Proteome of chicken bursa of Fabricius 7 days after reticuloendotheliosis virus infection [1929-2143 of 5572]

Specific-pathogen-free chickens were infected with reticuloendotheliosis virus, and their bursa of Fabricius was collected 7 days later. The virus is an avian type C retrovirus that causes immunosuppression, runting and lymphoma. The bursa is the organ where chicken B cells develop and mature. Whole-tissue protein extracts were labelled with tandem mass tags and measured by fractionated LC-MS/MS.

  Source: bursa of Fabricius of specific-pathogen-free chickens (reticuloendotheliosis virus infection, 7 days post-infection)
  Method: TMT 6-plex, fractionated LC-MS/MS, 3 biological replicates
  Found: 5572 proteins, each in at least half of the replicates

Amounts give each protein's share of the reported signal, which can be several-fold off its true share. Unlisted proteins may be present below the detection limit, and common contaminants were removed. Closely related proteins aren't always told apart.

  ZC3HC1 Zinc finger C3HC-type containing 1(predicted); 130 ppm
  OXSR1 Oxidative stress responsive kinase 1; 130 ppm
  EXOC2 Exocyst complex component 2; 130 ppm
  GOLGA4 Golgin A4; 130 ppm
  TUBA3E Tubulin alpha-8 chain; 130 ppm
  SUN1 Sad1 and UNC84 domain containing 1; 130 ppm
  WDR3 WD_REPEATS_REGION domain-containing protein; 130 ppm
  EP400 E1A binding protein p400; 130 ppm
  VPS29 Vacuolar protein sorting-associated protein 29; 130 ppm
  MRPL15 Large ribosomal subunit protein uL15m; 130 ppm
  A0A3Q2UF48 Peptidase S1 domain-containing protein; 130 ppm
  CDK2 Cyclin dependent kinase 2; 130 ppm
  A0A3Q2UPQ7 CHDCT2 domain-containing protein; 130 ppm
  FOXP1 Forkhead box protein P1; 130 ppm
  FRG1BP Protein FRG1(predicted); 130 ppm
  MED16 Mediator of RNA polymerase II transcription subunit 16; 130 ppm
  FRYL FRY like transcription coactivator; 130 ppm
  SNX27 Sorting nexin 27(predicted); 130 ppm
  ENG ZP domain-containing protein; 130 ppm
  CHAF1B Chromatin assembly factor 1 subunit B; 130 ppm
  DST Dystonin; 130 ppm
  C4HXorf56 Chromosome X open reading frame 56; 130 ppm
  ANKRD13A Ankyrin repeat domain 13A; 130 ppm
  CIAO1 Probable cytosolic iron-sulfur protein assembly protein CIAO1; 130 ppm
  F1P1M9 SAFB like transcription modulator; 130 ppm
  LUC7L LUC7 like; 130 ppm
  MT-CO2 Cytochrome c oxidase subunit 2; 130 ppm
  REQ Zinc finger protein ubi-d4; 130 ppm
  LOC112531384 AAA_lid_3 domain-containing protein; 130 ppm
  TM9SF2 Transmembrane 9 superfamily member; 130 ppm
  CRK Adapter molecule crk; 130 ppm
  EZH2 Enhancer of zeste 2 polycomb repressive complex 2 subunit; 130 ppm
  GMPPA GDP-mannose pyrophosphorylase A; 130 ppm
  NUDCD1 NudC domain containing 1; 130 ppm
  WDR47 WD repeat domain 47; 130 ppm
  PROSC Pyridoxal phosphate homeostasis protein; 130 ppm
  PRNP Major prion protein homolog; 130 ppm
  TRIM33 Tripartite motif containing 33; 130 ppm
  DHDH Dihydrodiol dehydrogenase; 130 ppm
  LOC107050177 DR1 associated protein 1; 130 ppm
  TSTA3 Epimerase domain-containing protein; 130 ppm
  IVD Isovaleryl-CoA dehydrogenase(predicted); 130 ppm
  NUP50 RanBD1 domain-containing protein; 130 ppm
  MAPKAPK2 MAPK activated protein kinase 2; 130 ppm
  MON2 MON2 homolog, regulator of endosome-to-Golgi trafficking(predicted); 130 ppm
  ABHD12 Lysophosphatidylserine lipase ABHD12; 130 ppm
  BLB1 MHC class II beta chain 1; 130 ppm, found in 2 of 3
  RFC3 AAA domain-containing protein; 130 ppm
  NDUFA7 NADH dehydrogenase [ubiquinone] 1 alpha subcomplex subunit 7(predicted); 130 ppm
  MAP1S Microtubule associated protein 1S; 130 ppm
  EIF4ENIF1 Eukaryotic translation initiation factor 4E nuclear import factor 1; 130 ppm
  E1BV10 Chromosome alignment maintaining phosphoprotein 1; 130 ppm
  ASAP1 ArfGAP with SH3 domain, ankyrin repeat and PH domain 1; 130 ppm
  ZNF384 Zinc finger protein 384(predicted); 130 ppm
  ARHGEF12 Rho guanine nucleotide exchange factor 12; 130 ppm
  CYB5R2 NADH-cytochrome b5 reductase 2; 130 ppm
  HMOX1 Heme oxygenase 1; 130 ppm
  XYLB Xylulokinase; 130 ppm
  CACNA2D1 VWFA domain-containing protein; 130 ppm
  MIA2 SH3 domain-containing protein(predicted); 130 ppm
  BID BH3-interacting domain death agonist; 130 ppm
  S100A11 Protein S100-A11; 130 ppm
  MPI Mannose-6-phosphate isomerase; 130 ppm
  SYNE2 Spectrin repeat containing nuclear envelope protein 2; 130 ppm
  CWF19L2 CWF19 like cell cycle control factor 2; 130 ppm
  IDH3B Isocitrate dehydrogenase; 130 ppm
  KLC1 Kinesin light chain; 130 ppm
  COX7A2L Cytochrome c oxidase subunit 7A2 like(predicted); 130 ppm
  ANKLE2 Ankyrin repeat and LEM domain containing 2; 130 ppm
  SPOUT1 SPOUT domain containing methyltransferase 1(predicted); 130 ppm
  MBNL1 Muscleblind-like protein 1; 130 ppm
  ACBD6 Acyl-CoA binding domain containing 6(predicted); 130 ppm
  MAN2B2 Alpha-mannosidase; 130 ppm
  OGFOD1 2-oxoglutarate and iron dependent oxygenase domain containing 1; 130 ppm
  TRA2A RRM domain-containing protein; 130 ppm
  AGT Angiotensinogen; 130 ppm
  TMX4 Thioredoxin domain-containing protein; 130 ppm
  EIF3E Eukaryotic translation initiation factor 3 subunit E; 130 ppm
  BTF3L4 Transcription factor BTF3 homolog 4; 130 ppm
  GPATCH8 G-patch domain containing 8; 130 ppm
  SDAD1 Protein SDA1; 130 ppm
  PCYOX1 Prenylcysteine oxidase 1; 130 ppm
  CCNK Cyclin K(predicted); 130 ppm
  UBXN7 UBX domain protein 7; 130 ppm
  CHEK1 Serine/threonine-protein kinase Chk1; 130 ppm
  GLUD1 Glutamate dehydrogenase 1, mitochondrial; 130 ppm
  LOC407092 UBA domain-containing protein; 130 ppm
  SMARCB1 SWI/SNF-related matrix-associated actin-dependent regulator of chromatin subfamily B member 1; 130 ppm
  TRAPPC13 Trafficking protein particle complex 13(predicted); 130 ppm
  MMR1L4 MRC1L-B protein(predicted); 130 ppm
  GLUL Glutamine synthetase; 130 ppm
  NIT2 Nitrilase family member 2; 130 ppm
  MED12 Mediator complex subunit 12; 130 ppm
  CTSH Cathepsin H(predicted); 130 ppm
  AKAP1 A-kinase anchoring protein 1; 130 ppm
  FBXO22 FIST_C domain-containing protein; 130 ppm
  LSS Terpene cyclase/mutase family member; 130 ppm
  ACADS Acyl-CoA dehydrogenase short chain(predicted); 130 ppm
  ITM2A BRICHOS domain-containing protein; 130 ppm
  IPO7 Importin 7; 130 ppm
  EPB41L1 Erythrocyte membrane protein band 4.1 like 1; 130 ppm
  BRIX1 Brix domain-containing protein; 130 ppm
  RPL38 Ribosomal protein L38(predicted); 130 ppm
  CAPN5 Calpain 5; 130 ppm
  SNRPC U1 small nuclear ribonucleoprotein C; 130 ppm
  ARPP19 cAMP-regulated phosphoprotein 19; 130 ppm
  LPXN Leupaxin; 130 ppm
  ACTR10 Actin related protein 10(predicted); 130 ppm
  ALAD Delta-aminolevulinic acid dehydratase; 130 ppm
  DHX38 DEAH-box helicase 38(predicted); 130 ppm
  CCM1 Calmodulin, striated muscle; 130 ppm
  LOC107049486 N(alpha)-acetyltransferase 10, NatA catalytic subunit; 130 ppm
  WDFY1 WD repeat and FYVE domain-containing protein 1(predicted); 130 ppm
  DYSF Dysferlin(predicted); 130 ppm
  UBE2H UBIQUITIN_CONJUGAT_2 domain-containing protein; 130 ppm
  CNPY3 Canopy FGF signaling regulator 3; 130 ppm
  AKAP13 A-kinase anchoring protein 13(predicted); 130 ppm
  LSAMP Limbic system-associated membrane protein; 130 ppm
  THUMPD3 THUMP domain containing 3; 130 ppm
  MAD1L1 Mitotic arrest deficient 1 like 1; 130 ppm
  LOC419409 Golgi integral membrane protein 4, transcript variant X1(predicted); 130 ppm
  SCARB2 Scavenger receptor class B member 2; 130 ppm
  HPF1 Histone PARylation factor 1; 120 ppm
  NEK9 NIMA related kinase 9; 120 ppm
  TSSC1 WD_REPEATS_REGION domain-containing protein; 120 ppm
  SKIC8 Superkiller complex protein 8; 120 ppm
  IST1 IST1 factor associated with ESCRT-III; 120 ppm
  LOC107050443 Solute carrier family 44 member 2; 120 ppm
  CANT1 Calcium activated nucleotidase 1(predicted); 120 ppm
  LLGL1 LLGL scribble cell polarity complex component 1; 120 ppm
  FABP7 Fatty acid-binding protein, brain; 120 ppm
  DDX24 DEAD-box helicase 24; 120 ppm
  TCF3 BHLH domain-containing protein; 120 ppm
  WDR77 WD_REPEATS_REGION domain-containing protein; 120 ppm
  DOK3 Docking protein 3; 120 ppm
  SRPRB Signal recognition particle receptor subunit beta(predicted); 120 ppm
  IBR Transcription factor; 120 ppm
  PAWR Pro-apoptotic WT1 regulator; 120 ppm
  CARMIL1 Leucine-rich repeat-containing protein 16A isoform A(predicted); 120 ppm
  VAC14 Protein VAC14 homolog; 120 ppm
  RPA2 RPA_C domain-containing protein; 120 ppm
  Rab27a small monomeric GTPase; 120 ppm
  SEC24D SEC24 homolog D, COPII coat complex component; 120 ppm
  DHX36 DEAH-box helicase 36; 120 ppm
  MTAP S-methyl-5-thioadenosine phosphorylase; 120 ppm
  ZNF609 C2H2-type domain-containing protein; 120 ppm
  LPCAT2 Lysophosphatidylcholine acyltransferase 2(predicted); 120 ppm
  GORASP2 GRASP55_65 domain-containing protein; 120 ppm
  NRP1 Neuropilin-1; 120 ppm
  HAT1 Histone acetyltransferase type B catalytic subunit; 120 ppm
  KANK4 KN motif and ankyrin repeat domains 4; 120 ppm
  ORC1 Origin recognition complex subunit 1; 120 ppm
  PPP1R9B Neurabin-1-like(predicted); 120 ppm
  KPNA3 Importin subunit alpha; 120 ppm
  GATAD2B GATA zinc finger domain containing 2B; 120 ppm
  UBE2Q1 Ubiquitin conjugating enzyme E2 Q1; 120 ppm
  ADPGK ADP dependent glucokinase(predicted); 120 ppm
  POGZ Pogo transposable element derived with ZNF domain; 120 ppm
  ADSL Adenylosuccinate lyase; 120 ppm
  UBE2V1 Ubiquitin-conjugating enzyme E2 variant 1; 120 ppm
  AKR7A2 Aldo-keto reductase family 7 like (gene/pseudogene); 120 ppm
  MEF2D MADS-box domain-containing protein; 120 ppm
  ASH2L B30.2/SPRY domain-containing protein; 120 ppm
  SMARCA4 BRG1 protein(predicted); 120 ppm
  RRAGC Ras-related GTP-binding protein; 120 ppm
  SDF4 45 kDa calcium-binding protein; 120 ppm
  TMEM43 Transmembrane protein 43; 120 ppm
  SNRPA1 LRRcap domain-containing protein; 120 ppm
  ANLN Anillin actin binding protein; 120 ppm
  TBCB CAP-Gly domain-containing protein; 120 ppm
  GNA13 G protein subunit alpha 13; 120 ppm
  TACC1 Transforming acidic coiled-coil containing protein 1; 120 ppm
  LOC101749913 Signal-induced proliferation-associated 1; 120 ppm
  BRD7 Bromodomain-containing protein 7; 120 ppm
  KPNA4 Importin subunit alpha; 120 ppm
  PNPT1 Polyribonucleotide nucleotidyltransferase 1; 120 ppm
  DYNC1I2 WD_REPEATS_REGION domain-containing protein; 120 ppm
  LRRC59 Leucine-rich repeat-containing protein 59; 120 ppm
  DDX41 DEAD-box helicase 41(predicted); 120 ppm
  DOK1 Docking protein 1; 120 ppm
  ALDOB Fructose-bisphosphate aldolase B; 120 ppm
  PHAX Phosphorylated adapter RNA export protein; 120 ppm
  MLLT1 MLLT1 super elongation complex subunit; 120 ppm
  REXO4 REX4 homolog, 3-5 exonuclease; 120 ppm
  NID2 Nidogen 2(predicted); 120 ppm
  GLT8D1 Glycosyltransferase 8 domain containing 1(predicted); 120 ppm
  TERF2 Telomeric repeat-binding factor 2; 120 ppm
  EIF4E Eukaryotic translation initiation factor 4E; 120 ppm
  PFKL ATP-dependent 6-phosphofructokinase; 120 ppm
  CHUK Inhibitor of nuclear factor kappa-B kinase subunit alpha; 120 ppm
  GAAGSD P-type domain-containing protein; 120 ppm
  IFI35 RING-type domain-containing protein(predicted); 120 ppm
  RSBN1L Round spermatid basic protein 1 like; 120 ppm
  LOC769729 Delta-sagatoxin-srs1a-like isoform x1(predicted); 120 ppm
  DNAJA3 DnaJ heat shock protein family (Hsp40) member A3; 120 ppm
  SMC5 Structural maintenance of chromosomes protein 5; 120 ppm
  DBN1 Drebrin; 120 ppm
  MRI1 Methylthioribose-1-phosphate isomerase; 120 ppm
  LOC107056280 ADF-H domain-containing protein; 120 ppm
  INTS12 Integrator complex subunit 12; 120 ppm
  GCC2 GRIP and coiled-coil domain containing 2; 120 ppm
  ascc3 Activating signal cointegrator 1 complex subunit 3; 120 ppm
  CHCHD2P9 CHCH domain-containing protein; 120 ppm
  A0A3Q2U8W3 TNase-like domain-containing protein; 120 ppm
  UBA3 Ubiquitin like modifier activating enzyme 3; 120 ppm
  EIF2D Eukaryotic translation initiation factor 2D(predicted); 120 ppm
  ARPC5 Actin-related protein 2/3 complex subunit 5; 120 ppm
  FEN1 Flap endonuclease 1; 120 ppm
  TMEM30A Cell cycle control protein 50A; 120 ppm
  PIGR Ig-like domain-containing protein; 120 ppm
  MAOB Amine oxidase; 120 ppm
  RHOGL Transcription initiation factor TFIID subunit; 120 ppm
  FAF1 Fas associated factor 1; 120 ppm
  TFCP2 Transcription factor CP2; 120 ppm
  POFUT1 Protein O-fucosyltransferase 1(predicted); 120 ppm